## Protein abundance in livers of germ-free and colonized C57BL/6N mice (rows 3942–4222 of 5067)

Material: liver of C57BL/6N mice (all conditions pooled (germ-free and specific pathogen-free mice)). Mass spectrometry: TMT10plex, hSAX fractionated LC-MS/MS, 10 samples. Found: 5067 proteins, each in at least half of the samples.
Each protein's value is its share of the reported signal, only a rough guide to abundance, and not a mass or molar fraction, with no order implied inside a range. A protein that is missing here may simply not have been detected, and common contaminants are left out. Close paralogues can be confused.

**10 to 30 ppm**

| Gene | Name |
| --- | --- |
| A430005L14Rik | UPF0688 protein C1orf174 homolog |
| Abcc9 | ATP-binding cassette sub-family C member 9 |
| Ablim3 | Actin-binding LIM protein 3 |
| Add2 | Beta-adducin |
| Adgre1 | Adhesion G protein-coupled receptor E1 |
| Adpgk | ADP-dependent glucokinase |
| Adprh | ADP-ribosylhydrolase ARH1 |
| Agmo | Alkylglycerol monooxygenase |
| Ahcyl2 | Putative adenosylhomocysteinase 3 |
| Aif1 | Allograft inflammatory factor 1 |
| Akap8l | A-kinase anchor protein 8-like |
| Akr1b8 | Aldose reductase-related protein 2 |
| Alg9 | Alpha-1,2-mannosyltransferase ALG9 |
| Ammecr1l/Ammecr1 | AMMECR1-like protein |
| Ankrd44 | Serine/threonine-protein phosphatase 6 regulatory ankyrin repeat subunit B |
| Apod | Apolipoprotein D |
| Apol9a | Apol9a protein |
| App | Amyloid-beta precursor protein |
| Arap3 | Arf-GAP with Rho-GAP domain, ANK repeat and PH domain-containing protein 3 |
| Arhgap12 | Rho GTPase-activating protein 12 |
| Arhgap29 | Rho GTPase-activating protein 29 |
| Arhgef10l | Rho guanine nucleotide exchange factor 10-like protein |
| Atg5 | Autophagy protein 5 |
| Banf1 | Barrier-to-autointegration factor |
| Bcam | Basal cell adhesion molecule |
| Bcas2 | Pre-mRNA-splicing factor SPF27 |
| Bcas3 | BCAS3 microtubule associated cell migration factor |
| Bccip | BRCA2 and CDKN1A-interacting protein |
| Bcl2l1 | Bcl-2-like protein 1 |
| Bet1l | BET1-like protein |
| Bod1l/Bod1 | Biorientation of chromosomes in cell division protein 1-like 1 |
| Bop1 | Ribosome biogenesis protein BOP1 |
| Bpnt2 | Golgi-resident adenosine 3',5'-bisphosphate 3'-phosphatase |
| Brd3 | Bromodomain-containing protein 3 |
| Bysl | Bystin |
| C9 | Complement component C9 |
| Cacul1 | CDK2-associated and cullin domain-containing protein 1 |
| Capn7 | Calpain-7 |
| Casp3 | Caspase-3 |
| Ccdc91 | Coiled-coil domain-containing protein 91 |
| Cd151 | CD151 antigen |
| Cd5l | CD5 antigen-like |
| Cdipt | CDP-diacylglycerol--inositol 3-phosphatidyltransferase |
| Cdk13 | Cyclin-dependent kinase 13 |
| Cep250 | Centrosome-associated protein CEP250 |
| Chchd6 | MICOS complex subunit Mic25 |
| Chchd7 | Coiled-coil-helix-coiled-coil-helix domain-containing protein 7 |
| Chd2 | Chromodomain-helicase-DNA-binding protein 2 |
| Ciapin1 | Anamorsin |
| Clec4g | C-type lectin domain family 4 member G |
| Cnrip1 | CB1 cannabinoid receptor-interacting protein 1 |
| Cog1 | Conserved oligomeric Golgi complex subunit 1 |
| Cog2 | Conserved oligomeric Golgi complex subunit 2 |
| Cog5 | Conserved oligomeric Golgi complex subunit 5 |
| Col2a1 | Collagen alpha-1(II) chain |
| Commd6 | COMM domain-containing protein 6 |
| Commd7 | COMM domain-containing protein 7 |
| Commd9 | COMM domain-containing protein 9 |
| Cops8 | COP9 signalosome complex subunit 8 |
| Coq7 | NADPH-dependent 3-demethoxyubiquinone 3-hydroxylase, mitochondrial |
| Cox20 | Cytochrome c oxidase assembly protein COX20, mitochondrial |
| Cpb1 | Carboxypeptidase B1 (Tissue) |
| Cpne2 | Copine-2 |
| Cpsf3 | Cleavage and polyadenylation specificity factor subunit 3 |
| Creg1 | Protein CREG1 |
| Csf1r | Macrophage colony-stimulating factor 1 receptor |
| Csnk1g2/Csnk1g3/Csnk1g1 | Casein kinase I isoform gamma-2 |
| Cstf2t | Cleavage stimulation factor subunit 2 tau variant |
| Ctdp1 | RNA polymerase II subunit A C-terminal domain phosphatase |
| Cttnbp2nl | CTTNBP2 N-terminal-like protein |
| Cyp7a1 | Cytochrome P450 7A1 |
| Dab2ip | Disabled homolog 2-interacting protein |
| Dcaf1 | DDB1- and CUL4-associated factor 1 |
| Dcaf7 | DDB1- and CUL4-associated factor 7 |
| Ddx27 | Probable ATP-dependent RNA helicase DDX27 |
| Ddx41 | Probable ATP-dependent RNA helicase DDX41 |
| Ddx51 | ATP-dependent RNA helicase DDX51 |
| Ddx56 | Probable ATP-dependent RNA helicase DDX56 |
| Dgat2 | Diacylglycerol O-acyltransferase 2 |
| Diaph2 | Protein diaphanous homolog 2 |
| Dipk2a | Divergent protein kinase domain 2A |
| Dlgap4 | Disks large-associated protein 4 |
| Dnaaf10 | Dynein axonemal assembly factor 10 |
| Dnajc12 | DnaJ homolog subfamily C member 12 |
| Dnajc5 | DnaJ homolog subfamily C member 5 |
| Dock4 | Dedicator of cytokinesis protein 4 |
| Dpf2 | Zinc finger protein ubi-d4 |
| Edem3 | ER degradation-enhancing alpha-mannosidase-like protein 3 |
| Egln1 | Egl nine homolog 1 |
| Elmo3 | Engulfment and cell motility protein 3 |
| Elp3 | Elongator complex protein 3 |
| Elp4 | Elongator complex protein 4 |
| Engase | Cytosolic endo-beta-N-acetylglucosaminidase |
| Enpp4 | Bis(5'-adenosyl)-triphosphatase enpp4 |
| Ergic2 | Endoplasmic reticulum-Golgi intermediate compartment protein 2 |
| Eri3 | ERI1 exoribonuclease 3 |
| Exosc6 | Exosome complex component MTR3 |
| F12 | Coagulation factor XII |
| Fabp3 | Fatty acid-binding protein, heart |
| Fam120c | Constitutive coactivator of PPAR-gamma-like protein 2 |
| Fam91a1 | Protein FAM91A1 |
| Fip1l1 | Pre-mRNA 3'-end-processing factor FIP1 |
| Fnbp1 | Formin-binding protein 1 |
| Foxk1 | Forkhead box protein K1 |
| Frg1 | Protein FRG1 |
| Garem1 | GRB2-associated and regulator of MAPK protein |
| Ggt5 | Glutathione hydrolase 5 proenzyme |
| Ghr | Growth hormone receptor |
| Git1 | ARF GTPase-activating protein GIT1 |
| Glyr1 | Cytokine-like nuclear factor N-PAC |
| Gm13128 | Protein Gm13128 |
| Gosr2 | Golgi SNAP receptor complex member 2 |
| Gpn1 | GPN-loop GTPase 1 |
| Grb7 | Growth factor receptor-bound protein 7 |
| Grcc10 | Protein C10 |
| Gtf2e1 | General transcription factor IIE subunit 1 |
| Gtf2e2 | General transcription factor IIE subunit 2 |
| Gtf3c2 | General transcription factor 3C polypeptide 2 |
| Hgsnat | Heparan-alpha-glucosaminide N-acetyltransferase |
| Hk3 | Hexokinase-3 |
| Hspa13 | Heat shock 70 kDa protein 13 |
| Igfbp7 | Insulin-like growth factor-binding protein 7 |
| Inpp5f | Phosphatidylinositide phosphatase SAC2 |
| Ints12 | Integrator complex subunit 12 |
| Isca1 | Iron-sulfur cluster assembly 1 homolog, mitochondrial |
| Kifbp | KIF-binding protein |
| Krr1 | KRR1 small subunit processome component homolog |
| Kti12 | Protein KTI12 homolog |
| Lig3 | DNA ligase 3 |
| Lrrc8d | Volume-regulated anion channel subunit LRRC8D |
| Lsg1 | Large subunit GTPase 1 homolog |
| Lsm3 | U6 snRNA-associated Sm-like protein LSm3 |
| Ltbp4 | Latent-transforming growth factor beta-binding protein 4 |
| Mal2 | Protein MAL2 |
| Map3k5 | Mitogen-activated protein kinase kinase kinase 5 |
| Map4k5 | Mitogen-activated protein kinase kinase kinase kinase 5 |
| Mapk3 | Mitogen-activated protein kinase 3 |
| Marchf5 | E3 ubiquitin-protein ligase MARCHF5 |
| Marcksl1 | MARCKS-related protein |
| Mark3 | MAP/microtubule affinity-regulating kinase 3 |
| Metap1d | Methionine aminopeptidase 1D, mitochondrial |
| Mms19 | MMS19 nucleotide excision repair protein homolog |
| Mrpl4 | Large ribosomal subunit protein uL4m |
| Mrps11 | Small ribosomal subunit protein uS11m |
| Mrps28 | Small ribosomal subunit protein bS1m |
| Mthfd1l | Monofunctional C1-tetrahydrofolate synthase, mitochondrial |
| Mtm1 | Myotubularin |
| Mtmr12 | Myotubularin-related protein 12 |
| Mtpap | Poly(A) RNA polymerase, mitochondrial |
| Myl9 | Myosin regulatory light polypeptide 9 |
| Nagpa | N-acetylglucosamine-1-phosphodiester alpha-N-acetylglucosaminidase |
| Ncf1 | Neutrophil cytosol factor 1 |
| Ncor1 | Nuclear receptor corepressor 1 |
| Ndst1 | Bifunctional heparan sulfate N-deacetylase/N-sulfotransferase 1 |
| Nfic | Nuclear factor 1 C-type |
| Nfix | Nuclear factor 1 X-type |
| Nfkbia | NF-kappa-B inhibitor alpha |
| Nme6 | Nucleoside diphosphate kinase 6 |
| Nt5c2 | Cytosolic purine 5'-nucleotidase |
| Nt5e | 5'-nucleotidase |
| Ntpcr | Cancer-related nucleoside-triphosphatase homolog |
| Nudt14 | Uridine diphosphate glucose pyrophosphatase NUDT14 |
| Nudt3 | Diphosphoinositol polyphosphate phosphohydrolase 1 |
| Nup88 | Nuclear pore complex protein Nup88 |
| Ociad2 | OCIA domain-containing protein 2 |
| Ocln | Occludin |
| Osgepl1 | tRNA N6-adenosine threonylcarbamoyltransferase, mitochondrial |
| Oxct1 | Succinyl-CoA:3-ketoacid coenzyme A transferase 1, mitochondrial |
| P2rx4 | P2X purinoceptor 4 |
| Pawr | PRKC apoptosis WT1 regulator protein |
| Paxbp1 | PAX3- and PAX7-binding protein 1 |
| Pcid2 | PCI domain-containing protein 2 |
| Pdcd10 | Programmed cell death protein 10 |
| Pdlim3 | PDZ and LIM domain protein 3 |
| Pef1 | Peflin |
| Pex11a | Peroxisomal membrane protein 11A |
| Pgcka1 | PDCD10 and GCKIII kinases-associated protein 1 |
| Phlda1 | Pleckstrin homology-like domain family A member 1 |
| Phykpl | 5-phosphohydroxy-L-lysine phospho-lyase |
| Pi4kb | Phosphatidylinositol 4-kinase beta |
| Pip4k2a | Phosphatidylinositol 5-phosphate 4-kinase type-2 alpha |
| Pkp4 | Plakophilin-4 |
| Plin5 | Perilipin-5 |
| Podxl | Podocalyxin |
| Polb | DNA polymerase beta |
| Polr2c | DNA-directed RNA polymerase II subunit RPB3 |
| Ppan | Suppressor of SWI4 1 homolog |
| Ppm1l | Protein phosphatase 1L |
| Ppp1cc | Serine/threonine-protein phosphatase PP1-gamma catalytic subunit |
| Ppp4c | Serine/threonine-protein phosphatase 4 catalytic subunit |
| Prepl | Prolyl endopeptidase-like |
| Prkab1 | 5'-AMP-activated protein kinase subunit beta-1 |
| Prkrip1 | PRKR-interacting protein 1 |
| Prorp | Mitochondrial ribonuclease P catalytic subunit |
| Ptgr1 | Prostaglandin reductase 1 |
| Ptk2b | Protein-tyrosine kinase 2-beta |
| Ralgapa2 | Ral GTPase-activating protein subunit alpha-2 |
| Ramac | RNA guanine-N7 methyltransferase activating subunit |
| Rbm3 | RNA-binding protein 3 |
| Rcbtb2 | RCC1 and BTB domain-containing protein 2 |
| Reps2 | RalBP1-associated Eps domain-containing protein 2 |
| Rex1bd | Required for excision 1-B domain-containing protein |
| Rfc2 | Replication factor C subunit 2 |
| Ric8a | Chaperone Ric-8A |
| Rictor | Rapamycin-insensitive companion of mTOR |
| Rint1 | RAD50-interacting protein 1 |
| Rnaseh2c | Ribonuclease H2 subunit C |
| Rnf113a2 | Protein Rnf113a2 |
| Rnf181 | E3 ubiquitin-protein ligase RNF181 |
| Rp2 | Protein XRP2 |
| Rpap3 | RNA polymerase II-associated protein 3 |
| Rpe | Ribulose-phosphate 3-epimerase |
| Rptor | Regulatory-associated protein of mTOR |
| Rpusd3 | Mitochondrial mRNA pseudouridine synthase Rpusd3 |
| Rsl24d1 | Probable ribosome biogenesis protein RLP24 |
| Rsrc1 | Serine/Arginine-related protein 53 |
| Rsrc2 | Arginine/serine-rich coiled-coil protein 2 |
| Saa4 | Serum amyloid A-4 protein |
| Samd9l | Sterile alpha motif domain-containing protein 9-like |
| Sema4g | Semaphorin-4G |
| Serpina10 | Protein Z-dependent protease inhibitor |
| Sh3bgrl3 | SH3 domain-binding glutamic acid-rich-like protein 3 |
| Sh3glb2 | Endophilin-B2 |
| Shoc2 | Leucine-rich repeat protein SHOC-2 |
| Sin3a | Paired amphipathic helix protein Sin3a |
| Slc12a4 | Solute carrier family 12 member 4 |
| Slc25a44 | Solute carrier family 25 member 44 |
| Slc31a1 | High affinity copper uptake protein 1 |
| Slc35b2 | Adenosine 3'-phospho 5'-phosphosulfate transporter 1 |
| Slc38a10 | Solute carrier family 38 member 10 |
| Slc43a2 | Large neutral amino acids transporter small subunit 4 |
| Slc7a6os | Probable RNA polymerase II nuclear localization protein SLC7A6OS |
| Smad4 | Mothers against decapentaplegic homolog 4 |
| Smndc1 | Survival of motor neuron-related-splicing factor 30 |
| Snrnp35 | U11/U12 small nuclear ribonucleoprotein 35 kDa protein |
| Snrpc | U1 small nuclear ribonucleoprotein C |
| Snx18 | Sorting nexin-18 |
| Sp100 | Nuclear autoantigen Sp-100 |
| Sppl2a | Signal peptide peptidase-like 2A |
| Srbd1 | S1 RNA-binding domain-containing protein 1 |
| Srp19 | Signal recognition particle 19 kDa protein |
| Srpk1 | SRSF protein kinase 1 |
| Ssu72 | RNA polymerase II subunit A C-terminal domain phosphatase SSU72 |
| St6gal1 | Beta-galactoside alpha-2,6-sialyltransferase 1 |
| Susd2 | Sushi domain-containing protein 2 |
| Tax1bp3 | Tax1-binding protein 3 |
| Tbc1d2b | TBC1 domain family member 2B |
| Tcn2 | Transcobalamin-2 |
| Thtpa | Thiamine-triphosphatase |
| Tlcd4 | TLC domain-containing protein 4 |
| Tm9sf1 | Transmembrane 9 superfamily member 1 |
| Tmed3 | Transmembrane emp24 domain-containing protein 3 |
| Tmem209 | Transmembrane protein 209 |
| Tmsb15l | Protein Tmsb15b2 |
| Tmx4 | Thioredoxin-related transmembrane protein 4 |
| Tnni2 | Troponin I, fast skeletal muscle |
| Tnnt3 | Troponin T, fast skeletal muscle |
| Tppp3 | Tubulin polymerization-promoting protein family member 3 |
| Trafd1 | TRAF-type zinc finger domain-containing protein 1 |
| Trmt5 | tRNA (guanine(37)-N(1))-methyltransferase |
| Trmt6 | tRNA (adenine(58)-N(1))-methyltransferase non-catalytic subunit TRM6 |
| Tstd3 | Thiosulfate sulfurtransferase/rhodanese-like domain-containing protein 3 |
| Ttn | Titin |
| Tubb6 | Tubulin beta-6 chain |
| Txnrd3 | Thioredoxin reductase 3 |
| Uap1l1 | UDP-N-acetylhexosamine pyrophosphorylase-like protein 1 |
| Ube2a | Ubiquitin-conjugating enzyme E2 A |
| Ubl7 | Ubiquitin-like protein 7 |
| Usp25 | Ubiquitin carboxyl-terminal hydrolase 25 |
| Utp18 | U3 small nucleolar RNA-associated protein 18 homolog |
| Vav2 | Guanine nucleotide exchange factor VAV2 |
| Vma22 | Vacuolar ATPase assembly protein VMA22 |
| Vrk1 | Serine/threonine-protein kinase VRK1 |
| Wbscr27 | Protein Wbscr27 |
| Wdr48 | WD repeat-containing protein 48 |
| Xrn1 | 5'-3' exoribonuclease 1 |
| Yipf3 | Protein YIPF3 |
| Yipf4 | Protein YIPF4 |
| Ythdf2 | YTH domain-containing family protein 2 |
| Zdhhc5 | Palmitoyltransferase ZDHHC5 |
| Zfhx4/Zfhx3 | Zinc finger homeobox protein 4 |